## Rattus norvegicus Map4k4 – non-specific serine/threonine protein kinase

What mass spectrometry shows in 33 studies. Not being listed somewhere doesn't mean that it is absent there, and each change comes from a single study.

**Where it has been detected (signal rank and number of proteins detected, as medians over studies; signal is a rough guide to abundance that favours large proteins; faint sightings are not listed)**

oligodendrocyte precursor cells	no. 420 of 3400 (1 study)
bone marrow mesenchymal stromal cells	no. 1000 of 7300 (1 study)
trigeminal ganglion	no. 1100 of 4800 (1 study)
heart primordium	no. 1800 of 7200 (1 study)
INS-1E cells	no. 2200 of 10000 (1 study)
cortical neurons	no. 1300 of 3300 (2 studies, 1000 to 1600)
cardiomyocytes	no. 1700 of 4700 (2 studies, 1000 to 2400)
R28 cells	no. 1700 of 4200 (1 study)
PC12 cells	no. 1700 of 3900 (1 study)
primitive heart tube	no. 2300 of 7100 (1 study)
submandibular gland	no. 1900 of 4700 (1 study)
hippocampus	no. 2600 of 8000 (3 studies, 2400 to 4200)
Sertoli cells	no. 2000 of 4400 (1 study)
INS-1 cells	no. 2100 of 5000 (1 study)
RCS cells	no. 1800 of 3400 (1 study)
thymus	no. 1900 of 3800 (1 study)
glomerulus	no. 2900 of 6200 (1 study)
astrocytes	no. 2300 of 3700 (1 study)
cerebellar white matter	no. 2900 of 4900 (1 study)
heart left ventricle	no. 2600 of 3900 (1 study)
cultured neuronal cells	no. 3300 of 6300 (1 study)
cerebellum molecular layer	no. 3100 of 5100 (1 study)
kidney tubules	no. 3500 of 5900 (1 study)
heart	no. 3500 of 5500 (2 studies, 3200 to 3900)
brain	no. 3700 of 6100 (2 studies, 2200 to 5200)

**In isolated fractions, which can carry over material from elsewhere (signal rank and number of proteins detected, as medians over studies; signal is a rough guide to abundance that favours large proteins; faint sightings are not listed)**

L6 myoblasts, membranes	no. 950 of 6200 (1 study)
INS-1E cells, cytoplasm	no. 1500 of 6800 (1 study)
INS-1E cells, nucleus	no. 1900 of 9300 (1 study)
INS-1E cells, membranes	no. 2000 of 9300 (1 study)

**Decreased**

7-day myotubes vs undifferentiated myoblasts, in membrane-enriched fraction of rat L6 myoblast cell line differentiated into myotubes: 1.3x (n=3)
Torin1 vs untreated, Fam134a/b/c triple knockout, in rat RCS chondrosarcoma cells: 1.8x (n=4)

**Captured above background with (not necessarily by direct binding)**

wild-type 14-3-3 pull-down vs K49E mutant 14-3-3 pull-down, both with vehicle, in GST-14-3-3 epsilon pull-downs from cortical neuron lysate of embryonic rats: quantified only in WT vehicle (n=3)
Cypher-BioID2 pull-down vs BioID2 alone, in streptavidin pull-downs of biotinylated proteins from neonatal rat ventricular cardiomyocytes expressing BioID2: 3.3x (n=3)

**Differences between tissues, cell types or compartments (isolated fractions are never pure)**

defect callus with scaffold vs contralateral bone, diabetic rats, 21 days, in femoral bone tissue of rats: 2.4x higher (n=4)

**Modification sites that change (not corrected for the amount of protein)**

S606 phosphorylation (A0A0G2K7W4): DNP vs untreated, in differentiated rat L6 myotubes: 2.1x lower (n=4)
S606 phosphorylation (A0A0G2K7W4): hyperosmotic stress vs untreated, in differentiated rat L6 myotubes: 2.2x lower (n=3)
S615 phosphorylation (A0A0G2K7W4): aripiprazole vs untreated, in differentiated rat L6 myotubes: 1.5x higher (n=4)
S615 phosphorylation (A0A0G2K7W4): thapsigargin vs untreated, in differentiated rat L6 myotubes: 1.6x lower (n=4)
S615 phosphorylation (A0A0G2K7W4): hyperosmotic stress vs untreated, in differentiated rat L6 myotubes: 2.9x lower (n=3)
S673 and/or S675 phosphorylation (A0A0G2K7W4): hyperosmotic stress vs untreated, in differentiated rat L6 myotubes: 6x lower (n=3)
S693 phosphorylation (A0A0G2K7W4): hyperosmotic stress vs untreated, in differentiated rat L6 myotubes: 3.9x lower (n=3)
S700 phosphorylation (A0A0G2K7W4): hyperosmotic stress vs untreated, in differentiated rat L6 myotubes: 2x higher (n=3)
S845 phosphorylation (A0A0G2K7W4): aripiprazole vs untreated, in differentiated rat L6 myotubes: 2.5x higher (n=4)
S951 phosphorylation (A0A0G2K7W4): hyperosmotic stress vs untreated, in differentiated rat L6 myotubes: 2.9x lower (n=3)
S961 phosphorylation (A0A0G2K7W4): berberine vs untreated, in differentiated rat L6 myotubes: 2.9x higher (n=4)
S961 phosphorylation (A0A0G2K7W4): DNP vs untreated, in differentiated rat L6 myotubes: 8.1x higher (n=4)
S961 phosphorylation (A0A0G2K7W4): aripiprazole vs untreated, in differentiated rat L6 myotubes: 8.4x higher (n=4)
S964 phosphorylation (A0A0G2K7W4): berberine vs untreated, in differentiated rat L6 myotubes: 2.7x higher (n=4)
S964 phosphorylation (A0A0G2K7W4): DNP vs untreated, in differentiated rat L6 myotubes: 9.1x higher (n=4)
S964 phosphorylation (A0A0G2K7W4): aripiprazole vs untreated, in differentiated rat L6 myotubes: 12x higher (n=4)
T955 phosphorylation (A0A0G2K7W4): hyperosmotic stress vs untreated, in differentiated rat L6 myotubes: 2.4x lower (n=3)